## Crossover junction endonuclease MUS81 (MUS81), Saccharomyces cerevisiae [Q04149]

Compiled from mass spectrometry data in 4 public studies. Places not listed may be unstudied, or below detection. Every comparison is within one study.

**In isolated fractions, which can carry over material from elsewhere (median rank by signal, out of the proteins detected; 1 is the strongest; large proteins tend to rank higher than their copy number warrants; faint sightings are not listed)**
* cultured cells, chromatin [rank 1100 of 4600 (1 study)]

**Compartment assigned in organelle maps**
* nucleus [yeast cells]

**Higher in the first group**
* oleate vs glucose as carbon source, in whole cells of Saccharomyces cerevisiae strain BY4741: quantified only in oleate (n=4)

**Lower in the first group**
* Zeocin vs untreated, in wild-type cells, in chromatin fraction of alpha-factor G1-arrested Saccharomyces cerevisiae cells: 1.6-fold (n=3)